Title: Kynurenine/alpha-aminoadipate aminotransferase, mitochondrial (aadat) in Danio rerio

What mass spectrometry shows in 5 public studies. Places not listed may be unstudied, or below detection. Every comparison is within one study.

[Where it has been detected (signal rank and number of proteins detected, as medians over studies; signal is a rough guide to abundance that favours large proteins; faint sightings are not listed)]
ventricle	#1000 of 5000 (1 study)
liver	#1200 of 5200 (1 study)
atrium	#1400 of 5300 (1 study)
sperm	#1900 of 4700 (1 study)
larva	#2600 of 6000 (1 study)
embryo	#3900 of 7700 (1 study)